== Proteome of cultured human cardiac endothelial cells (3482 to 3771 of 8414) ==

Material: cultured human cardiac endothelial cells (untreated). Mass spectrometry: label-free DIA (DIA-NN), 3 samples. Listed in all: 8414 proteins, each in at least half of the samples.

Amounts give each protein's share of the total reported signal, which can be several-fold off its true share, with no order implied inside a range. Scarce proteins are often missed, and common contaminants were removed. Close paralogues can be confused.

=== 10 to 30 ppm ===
- AAAS
- AASS
- ABCA3
- ABCB8
- ACAD8
- ACBD6
- ACSF2
- ACVRL1
- ADISSP
- AGFG2
- AGPAT2
- AKAP8L
- ALG1
- ANKRD17
- ARHGEF12
- ARHGEF15
- ARHGEF28
- ARHGEF6
- ARL2BP
- ATP6V1F
- ATP8B1
- ATXN3
- B3GAT3
- BAD
- BLOC1S3
- BNIP1
- BROX
- C19orf53
- C1orf52
- CALCOCO2
- CARD8
- CASP10
- CCDC90B
- CDC23
- CDKN1A
- CELF2
- CERT1
- CHMP2B
- CISD1
- COASY
- COG7
- COL3A1
- COMMD4
- COX7A2L
- CRBN
- CRYZL1
- CSNK1E
- CYP51A1
- DCBLD2
- DCUN1D1
- DDX47
- DESI1
- DHRS4L2/DHRS4
- DNAAF5
- DNAJC2
- DUSP12
- EFCAB14
- EGFL7
- EIF1
- EIF1AY/EIF1AX
- EIF4EBP1
- ELOVL1
- EMC10
- EMCN
- ENDOG
- ERCC2
- ERLEC1
- ERMP1
- ETV6
- EXOSC10
- FADD
- FAF1
- FAM114A2
- FAM43A
- FAM89A
- FAS
- FITM2
- FMC1
- FOXO1
- FPGT
- FTO
- FUT11
- FYN
- FYTTD1
- GALM
- GCC1
- GCLC
- GCSH
- GET1
- GGA1
- GGA3
- GGPS1
- GGT5
- GNG10
- GOLM2
- GON7
- GOPC
- GRK2
- GRK5
- GTF2A1
- GTF2F2
- HACL1
- HERC1
- HGH1
- HID1
- HIP1
- HIVEP2
- HK2
- HLA-DPB1
- HS2ST1
- HSD17B11
- HSPA14
- IAH1
- IKBKB
- INPPL1
- INTS10
- INTS5
- ITPKB
- ITPR2
- JAGN1
- JCAD
- KDM3B
- KEAP1
- KIF3B
- KLHL4
- KRAS
- L3HYPDH
- LANCL2
- LCLAT1
- LGALS8
- LPXN
- LRBA
- LRRC20
- LSG1
- MANBA
- MAP2K6
- MAP4K5
- MAPK8
- MBD2
- MCC
- MED15
- MEPCE
- MFF
- MGLL
- MICALL1
- MKLN1
- MPHOSPH10
- MRPL27
- MRPL3
- MRPL4
- MRPL42
- MRPS12
- MRPS35
- MRPS5
- MTA1
- MTHFD2
- MVB12A
- N4BP3
- NAT14
- NCK2
- NDUFAF3
- NELFCD
- NELFE
- NEU1
- NF2
- NME7
- NOC3L
- NOL11
- NOL6
- NUDT19
- NUDT3
- NUP37
- OSBPL3
- PAF1
- PCK2
- PCYOX1L
- PDCL3
- PDE6D
- PDHX
- PEDS1
- PELO
- PHF6
- PHIP
- PI4K2A
- PIH1D1
- PIK3R4
- PIN4
- PIP4K2B
- PIP4P1
- PLEKHF2
- PLGRKT
- PLSCR1
- PLXNB2
- POLR1A
- POLR2G
- PPIL3
- PPOX
- PPP1R13L
- PPP3CC
- PRKAB1
- PRND
- PRNP
- PRPS1
- PRPSAP2
- PTBP3
- PTP4A1
- PUM3
- PXMP2
- RAB12
- RAB3A
- RAD17
- RAMAC
- RBM15
- RBM26
- RBM42
- RBM5
- RDH13
- RHOJ
- RILPL1
- RIPK2
- RNF126
- RSRC2
- RTL8C/RTL8A
- SCARF1
- SCD5
- SCYL2
- SDAD1
- SEH1L
- SELENBP1
- SELENOO
- SELENOT
- SLC31A1
- SLC37A3
- SLC43A3
- SLC9A1
- SLTM
- SMARCA4
- SMPD4
- SOAT1
- SPRYD7
- SREK1
- STEAP3
- STRADA
- STRN3
- SUPT6H
- SYAP1
- SYVN1
- TACO1
- TAF2
- TBC1D24
- TCEAL4
- TCF12
- TFE3
- THOC6
- TIMM10
- TIMM23
- TIMM8B
- TLE5
- TMEM106B
- TMEM192
- TMEM70
- TOR4A
- TPRG1L
- TRAK1
- TRIM5
- TSR1
- TUBB8
- TUBGCP6
- UBAP2
- UBE4B
- UBQLN4
- UBR5
- UBTD1
- URB1
- USP24
- USP8
- UTP4
- UVRAG
- VCPIP1
- VMA12
- VPS33B
- VPS36
- VPS45
- WDR33
- WDR48
- XAB2
- ZC3H7B
- ZDHHC5
- ZNF579
- ZNF638